## UFD1L, Ubiquitin fusion degradation protein 1 homolog in Homo sapiens

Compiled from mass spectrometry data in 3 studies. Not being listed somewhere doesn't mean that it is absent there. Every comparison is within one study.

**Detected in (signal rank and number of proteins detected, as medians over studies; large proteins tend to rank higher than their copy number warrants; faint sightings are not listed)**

• osteoblasts [no. 1300 of 7100 (1 study)]
• osteosarcoma cells [no. 1500 of 7100 (1 study)]
• giant cell tumor of bone cells [no. 1700 of 7000 (1 study)]
• bone marrow mesenchymal stem cells [no. 1800 of 7100 (1 study)]
• T2 cells [no. 1900 of 4700 (1 study)]

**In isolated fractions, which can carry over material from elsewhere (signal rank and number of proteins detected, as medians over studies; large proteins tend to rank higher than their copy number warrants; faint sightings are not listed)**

• Huh7 cells, cytoplasm [no. 1600 of 5700 (1 study)]